== OSJNBa0058K23.17 (OSJNBa0058K23.17 protein), Oryza sativa [Q7XTT6] ==

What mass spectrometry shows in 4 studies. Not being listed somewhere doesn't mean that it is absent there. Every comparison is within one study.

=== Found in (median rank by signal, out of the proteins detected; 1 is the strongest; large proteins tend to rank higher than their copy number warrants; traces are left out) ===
- cultured cells — #280 of 1900 (1 study)
- leaf — #2500 of 7800 (3 studies, 1300 to 2600)
- seed — #2600 of 6000 (1 study)

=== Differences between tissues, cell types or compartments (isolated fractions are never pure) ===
- seed vs leaf [Oryza sativa]: 2.4-fold lower (n=3)